## Ezr – Ezrin in Cricetulus griseus

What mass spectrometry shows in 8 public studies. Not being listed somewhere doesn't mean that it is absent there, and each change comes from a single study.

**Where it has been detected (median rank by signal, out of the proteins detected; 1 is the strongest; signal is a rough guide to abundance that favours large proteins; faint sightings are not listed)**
- V79 cells — #170 of 2200 (1 study)
- CHO-K1 cells — #200 of 3000 (5 studies, 66 to 290)
- CHO cells — #380 of 1100 (1 study)
- CHO-K1GS cells — #1000 of 4700 (1 study)

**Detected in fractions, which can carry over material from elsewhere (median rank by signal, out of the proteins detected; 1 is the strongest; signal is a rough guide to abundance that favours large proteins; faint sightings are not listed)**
- CHO cells, culture medium — #130 of 1400 (1 study)
- CHO-K1 cells, microvesicles — #66 of 300 (1 study)